## OPG192 – Protein OPG192, Vaccinia virus

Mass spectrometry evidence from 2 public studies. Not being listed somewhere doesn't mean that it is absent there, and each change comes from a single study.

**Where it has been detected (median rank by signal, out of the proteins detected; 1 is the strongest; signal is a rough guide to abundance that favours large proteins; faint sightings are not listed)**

- HFFF-TERT fibroblasts (Homo sapiens with Vaccinia virus): no. 3300 of 7200 (1 study)

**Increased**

- human HFFF-TERT fibroblasts; vaccinia virus 6 h vs 18 h mock: 4.5-fold (n=3)
- human HFFF-TERT fibroblasts; vaccinia virus 8 h vs 18 h mock: 14-fold (n=3)
- human HFFF-TERT fibroblasts; vaccinia virus 12 h vs 18 h mock: 42-fold (n=3)
- human HFFF-TERT fibroblasts; vaccinia virus 18 h vs 18 h mock: 99-fold (n=3); this study has 2 more such comparisons
- human PANC-1 pancreatic carcinoma cells; vvDD-IL15 vaccinia virus infection vs mock: 5.7-fold (n=4)
- human PANC-1 pancreatic carcinoma cells; vvDD-IL2 vaccinia virus infection vs mock: 3.3-fold (n=4)

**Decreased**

- human HFFF-TERT fibroblasts; MG132 (from 2 h after infection) vs no MG132, in vaccinia virus infection at 12 h: 3.7-fold (n=3)